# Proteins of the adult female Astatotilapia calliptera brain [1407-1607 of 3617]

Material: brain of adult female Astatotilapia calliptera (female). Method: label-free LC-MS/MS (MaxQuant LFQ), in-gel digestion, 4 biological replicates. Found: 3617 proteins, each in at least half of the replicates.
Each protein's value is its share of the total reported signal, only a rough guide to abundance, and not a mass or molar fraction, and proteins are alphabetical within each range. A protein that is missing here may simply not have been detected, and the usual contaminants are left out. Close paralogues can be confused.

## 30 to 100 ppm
{"gene": "abce1", "protein id": "ENSACLP00000017902.1", "name": "ATP binding cassette subf"}
{"gene": "abhd16a", "protein id": "ENSACLP00000038126.1", "name": "abhydrolase domain containi"}
{"gene": "acsl3b", "protein id": "ENSACLP00000040488.1", "name": "long-chain-fatty-acid--CoA li"}
{"gene": "actr3b", "protein id": "ENSACLP00000025627.1", "name": "actin related protein 3B"}
{"gene": "ADAM23", "protein id": "ENSACLP00000012145.1", "name": "ADAM metallopeptidase domain"}
{"gene": "adkb", "protein id": "ENSACLP00000010578.1", "name": "adenosine kinase"}
{"gene": "adss2", "protein id": "ENSACLP00000033887.1", "name": "adenylosuccinate synthetase is"}
{"gene": "adssl", "protein id": "ENSACLP00000013856.1", "name": "adenylosuccinate synthetase is"}
{"gene": "ago4", "protein id": "ENSACLP00000007683.1", "name": "protein argonaute-4"}
{"gene": "AHCYL2", "protein id": "ENSACLP00000004917.1", "name": "adenosylhomocysteinase like"}
{"gene": "aimp2", "protein id": "ENSACLP00000041558.1", "name": "aminoacyl tRNA synthetase compl"}
{"gene": "ankfy1", "protein id": "ENSACLP00000037329.1", "name": "ankyrin repeat and FYVE domain"}
{"gene": "ankrd13d", "protein id": "ENSACLP00000021084.1", "name": "ankyrin repeat domain 13D"}
{"gene": "anp32b", "protein id": "ENSACLP00000033477.1", "name": "acidic (leucine-rich) nuclear"}
{"gene": "anxa4", "protein id": "ENSACLP00000025400.1", "name": "annexin A4"}
{"gene": "apmap", "protein id": "ENSACLP00000006031.1", "name": "adipocyte plasma membrane asso"}
{"gene": "APP", "protein id": "ENSACLP00000041327.1", "name": "amyloid beta precursor protein"}
{"gene": "arvcfb", "protein id": "ENSACLP00000006494.1", "name": "ARVCF delta catenin family mem"}
{"gene": "atp2b4", "protein id": "ENSACLP00000006108.1", "name": "plasma membrane calcium-trans"}
{"gene": "avl9", "protein id": "ENSACLP00000018846.1", "name": "AVL9 cell migration associated"}
{"gene": "bckdk", "protein id": "ENSACLP00000032043.1", "name": "branched chain keto acid dehyd"}
{"gene": "bdh2", "protein id": "ENSACLP00000027368.1", "name": "3-hydroxybutyrate dehydrogenase"}
{"gene": "bmp6", "protein id": "ENSACLP00000029331.1", "name": "bone morphogenetic protein 6"}
{"gene": "BOLA2", "protein id": "ENSACLP00000010598.1", "name": "bolA-like protein 2"}
{"gene": "bri3bp", "protein id": "ENSACLP00000029239.1", "name": "BRI3 binding protein"}
{"gene": "BRK1", "protein id": "ENSACLP00000018663.1", "name": "BRICK1 subunit of SCAR/WAVE acti"}
{"gene": "camkk1a", "protein id": "ENSACLP00000037824.1", "name": "calcium/calmodulin dependent p"}
{"gene": "capns1b", "protein id": "ENSACLP00000018549.1", "name": "calpain small subunit 1-like"}
{"gene": "carm1", "protein id": "ENSACLP00000006971.1", "name": "coactivator associated arginine"}
{"gene": "carmil2", "protein id": "ENSACLP00000023326.1", "name": "capping protein regulator and"}
{"gene": "cat", "protein id": "ENSACLP00000037579.1", "name": "catalase"}
{"gene": "cbsa", "protein id": "ENSACLP00000036629.1", "name": "cystathionine beta-synthase-li"}
{"gene": "ccdc6a", "protein id": "ENSACLP00000028416.1", "name": "coiled-coil domain containing"}
{"gene": "cdc42bpab", "protein id": "ENSACLP00000011904.1", "name": "CDC42 binding protein kin"}
{"gene": "cds2", "protein id": "ENSACLP00000004089.1", "name": "phosphatidate cytidylyltransfera"}
{"gene": "chchd6b", "protein id": "ENSACLP00000014633.1", "name": "MICOS complex subunit mic25a-"}
{"gene": "CKM", "protein id": "ENSACLP00000026058.1", "name": "creatine kinase M-type-like"}
{"gene": "clpp", "protein id": "ENSACLP00000006770.1", "name": "caseinolytic mitochondrial matr"}
{"gene": "clvs2", "protein id": "ENSACLP00000004952.1", "name": "clavesin 2"}
{"gene": "cops5", "protein id": "ENSACLP00000038361.1", "name": "COP9 signalosome subunit 5"}
{"gene": "coq5", "protein id": "ENSACLP00000034887.1", "name": "coenzyme Q5, methyltransferase"}
{"gene": "COX5B", "protein id": "ENSACLP00000029987.1", "name": "cytochrome c oxidase subunit 5"}
{"gene": "crata", "protein id": "ENSACLP00000007601.1", "name": "carnitine O-acetyltransferase-"}
{"gene": "cryaba", "protein id": "ENSACLP00000040674.1", "name": "alpha-crystallin A chain-lik"}
{"gene": "ctnnb1", "protein id": "ENSACLP00000029370.1", "name": "catenin beta 1"}
{"gene": "ddx52", "protein id": "ENSACLP00000031759.1", "name": ""}
{"gene": "dhrs4", "protein id": "ENSACLP00000016350.1", "name": "dehydrogenase/reductase SDR fam"}
{"gene": "dhtkd1", "protein id": "ENSACLP00000004732.1", "name": "dehydrogenase E1 and transketo"}
{"gene": "dlg4a", "protein id": "ENSACLP00000025895.1", "name": "disks large homolog 4-like"}
{"gene": "dnm1b", "protein id": "ENSACLP00000013647.1", "name": "dynamin-1-like"}
{"gene": "dnm2b", "protein id": "ENSACLP00000035731.1", "name": "dynamin-2-like"}
{"gene": "dock7", "protein id": "ENSACLP00000001959.1", "name": "dedicator of cytokinesis 7"}
{"gene": "dync1li2", "protein id": "ENSACLP00000036928.1", "name": "dynein cytoplasmic 1 light i"}
{"gene": "eif3ha", "protein id": "ENSACLP00000028106.1", "name": "eukaryotic translation initi"}
{"gene": "eif4e1c", "protein id": "ENSACLP00000016304.1", "name": "eukaryotic translation initi"}
{"gene": "eml1", "protein id": "ENSACLP00000029114.1", "name": "echinoderm microtubule-associat"}
{"gene": "ENSACLP00000000246.1", "protein id": "ENSACLP00000000246.1", "name": "actin-related protein 3-like"}
{"gene": "ENSACLP00000001056.1", "protein id": "ENSACLP00000001056.1", "name": "calcium/calmodulin-dependent protein kinase type I"}
{"gene": "ENSACLP00000002306.1", "protein id": "ENSACLP00000002306.1", "name": "protein kinase cAMP-activated catalytic subunit"}
{"gene": "ENSACLP00000004930.1", "protein id": "ENSACLP00000004930.1", "name": ""}
{"gene": "ENSACLP00000009950.1", "protein id": "ENSACLP00000009950.1", "name": "chromosome 15 C6orf58 homolog"}
{"gene": "ENSACLP00000010476.1", "protein id": "ENSACLP00000010476.1", "name": ""}
{"gene": "ENSACLP00000013396.1", "protein id": "ENSACLP00000013396.1", "name": ""}
{"gene": "ENSACLP00000015200.1", "protein id": "ENSACLP00000015200.1", "name": "elongin-B-like"}
{"gene": "ENSACLP00000015296.1", "protein id": "ENSACLP00000015296.1", "name": ""}
{"gene": "ENSACLP00000016412.1", "protein id": "ENSACLP00000016412.1", "name": ""}
{"gene": "ENSACLP00000017600.1", "protein id": "ENSACLP00000017600.1", "name": "serine/threonine-protein phosphatase PP1-beta c"}
{"gene": "ENSACLP00000020292.1", "protein id": "ENSACLP00000020292.1", "name": ""}
{"gene": "ENSACLP00000024411.1", "protein id": "ENSACLP00000024411.1", "name": ""}
{"gene": "ENSACLP00000030645.1", "protein id": "ENSACLP00000030645.1", "name": "catenin beta-1-like"}
{"gene": "ENSACLP00000033029.1", "protein id": "ENSACLP00000033029.1", "name": "protein phosphatase 3 catalytic subunit alpha"}
{"gene": "ENSACLP00000034837.1", "protein id": "ENSACLP00000034837.1", "name": ""}
{"gene": "ENSACLP00000035237.1", "protein id": "ENSACLP00000035237.1", "name": "glycerol kinase-like"}
{"gene": "ENSACLP00000037229.1", "protein id": "ENSACLP00000037229.1", "name": "ankyrin 3"}
{"gene": "esyt1b", "protein id": "ENSACLP00000002955.1", "name": "extended synaptotagmin-like pr"}
{"gene": "faah2b", "protein id": "ENSACLP00000018894.1", "name": "fatty acid amide hydrolase 2"}
{"gene": "faf2", "protein id": "ENSACLP00000003162.1", "name": "Fas associated factor family mem"}
{"gene": "fam114a2", "protein id": "ENSACLP00000036716.1", "name": "family with sequence simila"}
{"gene": "fis1", "protein id": "ENSACLP00000014145.1", "name": "fission, mitochondrial 1"}
{"gene": "fn3krp", "protein id": "ENSACLP00000034474.1", "name": "fructosamine 3 kinase related"}
{"gene": "gabbr2", "protein id": "ENSACLP00000029823.1", "name": "gamma-aminobutyric acid type"}
{"gene": "galcb", "protein id": "ENSACLP00000011717.1", "name": "galactosylceramidase b"}
{"gene": "gba2", "protein id": "ENSACLP00000019123.1", "name": "glucosylceramidase beta 2"}
{"gene": "gfpt1", "protein id": "ENSACLP00000013443.1", "name": "glutamine--fructose-6-phospha"}
{"gene": "gnaia", "protein id": "ENSACLP00000040040.1", "name": "guanine nucleotide-binding pro"}
{"gene": "gpd2", "protein id": "ENSACLP00000017463.1", "name": "glycerol-3-phosphate dehydroge"}
{"gene": "grb2a", "protein id": "ENSACLP00000027361.1", "name": "growth factor receptor bound p"}
{"gene": "grk3", "protein id": "ENSACLP00000011233.1", "name": "beta-adrenergic receptor kinase 2"}
{"gene": "gsk3ab", "protein id": "ENSACLP00000038681.1", "name": "glycogen synthase kinase-3 al"}
{"gene": "hdlbpa", "protein id": "ENSACLP00000038528.1", "name": "high density lipoprotein bind"}
{"gene": "hmgb1b", "protein id": "ENSACLP00000000854.1", "name": "high mobility group box 1b"}
{"gene": "hnrnph1", "protein id": "ENSACLP00000005062.1", "name": "heterogeneous nuclear ribonu"}
{"gene": "hpcal4", "protein id": "ENSACLP00000018566.1", "name": "visinin-like protein 1"}
{"gene": "hyou1", "protein id": "ENSACLP00000006452.1", "name": "hypoxia up-regulated 1"}
{"gene": "ilvbl", "protein id": "ENSACLP00000000634.1", "name": "ilvB acetolactate synthase lik"}
{"gene": "ist1", "protein id": "ENSACLP00000037544.1", "name": "IST1 factor associated with ESC"}
{"gene": "kank4", "protein id": "ENSACLP00000001424.1", "name": "KN motif and ankyrin repeat d"}
{"gene": "KIF5C", "protein id": "ENSACLP00000021970.1", "name": "kinesin family member 5C"}
{"gene": "LAMP5", "protein id": "ENSACLP00000039251.1", "name": "lysosomal associated membrane pr"}
{"gene": "ldhd", "protein id": "ENSACLP00000003983.1", "name": "lactate dehydrogenase D"}
{"gene": "lgals9l3", "protein id": "ENSACLP00000032735.1", "name": "galectin-9-like"}
{"gene": "lin7a", "protein id": "ENSACLP00000026483.1", "name": "lin-7 homolog A, crumbs cell"}
{"gene": "lrrc47", "protein id": "ENSACLP00000026076.1", "name": "leucine rich repeat containin"}
{"gene": "map2k4a", "protein id": "ENSACLP00000030108.1", "name": "mitogen-activated protein kina"}
{"gene": "map6d1", "protein id": "ENSACLP00000000727.1", "name": "MAP6 domain containing 1"}
{"gene": "marcksl1a", "protein id": "ENSACLP00000030088.1", "name": "MARCKS-related protein-like"}
{"gene": "mars1", "protein id": "ENSACLP00000027855.1", "name": "methionyl-tRNA synthetase 1"}
{"gene": "mat2b", "protein id": "ENSACLP00000002448.1", "name": "methionine adenosyltransferase"}
{"gene": "mcama", "protein id": "ENSACLP00000031830.1", "name": "cell surface glycoprotein MUC1"}
{"gene": "mcu", "protein id": "ENSACLP00000038648.1", "name": "mitochondrial calcium uniporter"}
{"gene": "mff", "protein id": "ENSACLP00000007766.1", "name": "mitochondrial fission factor"}
{"gene": "mpx", "protein id": "ENSACLP00000026800.1", "name": "myeloid-specific peroxidase"}
{"gene": "myef2", "protein id": "ENSACLP00000025979.1", "name": "myelin expression factor 2"}
{"gene": "myo6a", "protein id": "ENSACLP00000017641.1", "name": "myosin VIa"}
{"gene": "naxe", "protein id": "ENSACLP00000002681.1", "name": "NAD(P)HX epimerase"}
{"gene": "nfasca", "protein id": "ENSACLP00000000593.1", "name": "neurofascin"}
{"gene": "nmt2", "protein id": "ENSACLP00000024887.1", "name": "N-myristoyltransferase 2"}
{"gene": "nrxn3b", "protein id": "ENSACLP00000036342.1", "name": "neurexin-3b"}
{"gene": "nudcd1", "protein id": "ENSACLP00000000546.1", "name": "NudC domain containing 1"}
{"gene": "nudt21", "protein id": "ENSACLP00000006524.1", "name": "nudix hydrolase 21"}
{"gene": "nutf2", "protein id": "ENSACLP00000031216.1", "name": "nuclear transport factor 2"}
{"gene": "pacsin1b", "protein id": "ENSACLP00000001087.1", "name": "protein kinase C and casein ki"}
{"gene": "PAK3", "protein id": "ENSACLP00000024991.1", "name": "serine/threonine-protein kinas"}
{"gene": "pdk1", "protein id": "ENSACLP00000014253.1", "name": "pyruvate dehydrogenase kinase"}
{"gene": "pgm3", "protein id": "ENSACLP00000011708.1", "name": "phosphoglucomutase 3"}
{"gene": "pgrmc1", "protein id": "ENSACLP00000023496.1", "name": "progesterone receptor membran"}
{"gene": "pgrmc2", "protein id": "ENSACLP00000017565.1", "name": "progesterone receptor membrane"}
{"gene": "pithd1", "protein id": "ENSACLP00000033073.1", "name": "PITH domain containing 1"}
{"gene": "PLXNA1", "protein id": "ENSACLP00000014975.1", "name": "plexin A1"}
{"gene": "plxna4", "protein id": "ENSACLP00000036842.1", "name": "plexin A4"}
{"gene": "ppid", "protein id": "ENSACLP00000017411.1", "name": "peptidylprolyl isomerase D"}
{"gene": "ppme1", "protein id": "ENSACLP00000016799.1", "name": "protein phosphatase methylest"}
{"gene": "ppp2r2ab", "protein id": "ENSACLP00000039960.1", "name": "serine/threonine-protein ph"}
{"gene": "ppp3cca", "protein id": "ENSACLP00000007908.1", "name": "serine/threonine-protein phos"}
{"gene": "prune2", "protein id": "ENSACLP00000001282.1", "name": "protein prune homolog 2-like"}
{"gene": "prxl2b", "protein id": "ENSACLP00000023128.1", "name": "peroxiredoxin like 2B"}
{"gene": "psme1", "protein id": "ENSACLP00000024500.1", "name": "proteasome activator subunit 1"}
{"gene": "psme2", "protein id": "ENSACLP00000018897.1", "name": "proteasome activator subunit 2"}
{"gene": "ptpn11a", "protein id": "ENSACLP00000036374.1", "name": "protein tyrosine phosphatase"}
{"gene": "ptpn23a", "protein id": "ENSACLP00000007192.1", "name": "protein tyrosine phosphatase"}
{"gene": "pts", "protein id": "ENSACLP00000035389.1", "name": "6-pyruvoyltetrahydropterin syntha"}
{"gene": "pyroxd2", "protein id": "ENSACLP00000014934.1", "name": "pyridine nucleotide-disulphi"}
{"gene": "rab11a", "protein id": "ENSACLP00000002600.1", "name": "ras-related protein Rab-11A"}
{"gene": "rab21", "protein id": "ENSACLP00000015886.1", "name": "RAB21, member RAS oncogene fa"}
{"gene": "RAB37", "protein id": "ENSACLP00000036736.1", "name": "ras-related protein Rab-37-lik"}
{"gene": "rab5aa", "protein id": "ENSACLP00000026547.1", "name": "ras-related protein Rab-5A"}
{"gene": "rgn", "protein id": "ENSACLP00000008188.1", "name": "regucalcin"}
{"gene": "rgs17", "protein id": "ENSACLP00000033158.1", "name": "regulator of G-protein signali"}
{"gene": "RGS6", "protein id": "ENSACLP00000002164.1", "name": "regulator of G-protein signali"}
{"gene": "ro60", "protein id": "ENSACLP00000017876.1", "name": "Ro60, Y RNA binding protein"}
{"gene": "rpl11", "protein id": "ENSACLP00000033193.1", "name": "ribosomal protein L11"}
{"gene": "rpl13", "protein id": "ENSACLP00000002403.1", "name": "ribosomal protein L13"}
{"gene": "RPS20", "protein id": "ENSACLP00000019499.1", "name": "ribosomal protein S20"}
{"gene": "rps25", "protein id": "ENSACLP00000002833.1", "name": "ribosomal protein S25"}
{"gene": "RPS6KA1", "protein id": "ENSACLP00000022995.1", "name": "ribosomal protein S6 kinase"}
{"gene": "rps9", "protein id": "ENSACLP00000031515.1", "name": "ribosomal protein S9"}
{"gene": "rras2", "protein id": "ENSACLP00000040133.1", "name": "RAS related 2"}
{"gene": "sarnp", "protein id": "ENSACLP00000024211.1", "name": "SAP domain containing ribonucle"}
{"gene": "SAT2", "protein id": "ENSACLP00000015413.1", "name": "diamine acetyltransferase 2-lik"}
{"gene": "scamp3", "protein id": "ENSACLP00000014172.1", "name": "secretory carrier membrane pr"}
{"gene": "scarb2c", "protein id": "ENSACLP00000028422.1", "name": "lysosome membrane protein 2-"}
{"gene": "sdhdb", "protein id": "ENSACLP00000028269.1", "name": "succinate dehydrogenase comple"}
{"gene": "sec13", "protein id": "ENSACLP00000024578.1", "name": "SEC13 homolog, nuclear pore and C"}
{"gene": "sept5b", "protein id": "ENSACLP00000012149.1", "name": "septin-5-like"}
{"gene": "serpini1", "protein id": "ENSACLP00000005720.1", "name": "serpin family I member 1"}
{"gene": "sf3a1", "protein id": "ENSACLP00000018529.1", "name": "splicing factor 3a subunit 1"}
{"gene": "sf3b1", "protein id": "ENSACLP00000034748.1", "name": "splicing factor 3b subunit 1"}
{"gene": "sgta", "protein id": "ENSACLP00000003468.1", "name": "small glutamine rich tetratric"}
{"gene": "si:ch1073-303k11.2", "protein id": "ENSACLP00000022842.1", "name": ""}
{"gene": "si:ch211-153l6.6", "protein id": "ENSACLP00000008491.1", "name": ""}
{"gene": "si:ch211-215c18.3", "protein id": "ENSACLP00000021232.1", "name": ""}
{"gene": "si:ch73-12o23.1", "protein id": "ENSACLP00000008406.1", "name": "lysosomal alpha-gluco"}
{"gene": "si:ch73-62l21.1", "protein id": "ENSACLP00000031453.1", "name": "calcium/calmodulin-de"}
{"gene": "si:dkey-159f12.2", "protein id": "ENSACLP00000006383.1", "name": "si:dkey-159f12.2"}
{"gene": "si:dkey-32e23.4", "protein id": "ENSACLP00000012150.1", "name": "dynamin-1-like prote"}
{"gene": "si:dkey-4e7.3", "protein id": "ENSACLP00000003646.1", "name": "inosine-uridine prefer"}
{"gene": "sirt5", "protein id": "ENSACLP00000034946.1", "name": "sirtuin 5"}
{"gene": "slc6a5", "protein id": "ENSACLP00000002770.1", "name": "solute carrier family 6 member"}
{"gene": "slc6a9", "protein id": "ENSACLP00000031466.1", "name": "solute carrier family 6 memb"}
{"gene": "slc8a4a", "protein id": "ENSACLP00000014182.1", "name": "sodium/calcium exchanger 1-"}
{"gene": "sms", "protein id": "ENSACLP00000028132.1", "name": "spermine synthase"}
{"gene": "snrpd1", "protein id": "ENSACLP00000025572.1", "name": "small nuclear ribonucleoprote"}
{"gene": "soga3b", "protein id": "ENSACLP00000011436.1", "name": "protein SOGA3-like"}
{"gene": "spra", "protein id": "ENSACLP00000028863.1", "name": "sepiapterin reductase"}
{"gene": "ssbp1", "protein id": "ENSACLP00000022461.1", "name": "single stranded DNA binding p"}
{"gene": "tbcd", "protein id": "ENSACLP00000034616.1", "name": "tubulin folding cofactor D"}
{"gene": "tmed7", "protein id": "ENSACLP00000025876.1", "name": "transmembrane emp24 domain-co"}
{"gene": "trap1", "protein id": "ENSACLP00000041171.1", "name": "TNF receptor associated protein"}
{"gene": "tsnax", "protein id": "ENSACLP00000034333.1", "name": "translin-associated factor X"}
{"gene": "ttc7b", "protein id": "ENSACLP00000036945.1", "name": "tetratricopeptide repeat domai"}
{"gene": "uba5", "protein id": "ENSACLP00000040931.1", "name": "ubiquitin-like modifier activati"}
{"gene": "ube2ia", "protein id": "ENSACLP00000018082.1", "name": "ubiquitin conjugating enzyme E"}
{"gene": "UBQLN4", "protein id": "ENSACLP00000026901.1", "name": "ubiquilin 4"}
{"gene": "UPF2", "protein id": "ENSACLP00000018622.1", "name": "UPF2 regulator of nonsense medi"}
{"gene": "uqcrh", "protein id": "ENSACLP00000035931.1", "name": "ubiquinol-cytochrome c reductas"}
{"gene": "urod", "protein id": "ENSACLP00000031874.1", "name": "uroporphyrinogen decarboxylase"}
{"gene": "vac14", "protein id": "ENSACLP00000031844.1", "name": "VAC14 component of PIKFYVE comp"}
{"gene": "vps45", "protein id": "ENSACLP00000026891.1", "name": "vacuolar protein sorting 45 ho"}
{"gene": "wbp2", "protein id": "ENSACLP00000032171.1", "name": "WW domain binding protein 2"}
{"gene": "zgc:113337", "protein id": "ENSACLP00000006305.1", "name": "OX-2 membrane glycoprotei"}
{"gene": "zgc:56095", "protein id": "ENSACLP00000008895.1", "name": "ferritin, middle subunit-li"}